Staphylococcus aureus Nitric oxide synthase oxygenase (SAOUHSC_02134)

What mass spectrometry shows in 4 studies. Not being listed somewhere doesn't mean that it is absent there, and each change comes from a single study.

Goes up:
* A549 cell infection environment vs TSB medium — ciprofloxacin-resistant Staphylococcus aureus (strain NCTC 8325 background) — 1.8-fold (n=3)
* monensin-resistant mutant 2 vs susceptible parent strain — Staphylococcus aureus USA300 JE2 strains grown in Mueller-Hinton broth — 1.3-fold (n=2)
* monensin-resistant mutant 3 vs susceptible parent strain — Staphylococcus aureus USA300 JE2 strains grown in Mueller-Hinton broth — 1.3-fold (n=2)
* 0.39 µM I16 vs DMSO, exponential phase — Staphylococcus aureus NCTC 8325 cultures in exponential growth phase — 1.6-fold (n=3)
* 3.13 µM I16 vs DMSO, exponential phase — Staphylococcus aureus NCTC 8325 cultures in exponential growth phase — 1.5-fold (n=3)

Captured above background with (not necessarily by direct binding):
* iBynePOX probe pull-down vs DMSO control pull-down — streptavidin pull-downs of desthiobiotin-clicked proteins from Staphylococcus aureus NCTC 8325 cells — 2.1-fold (n=3)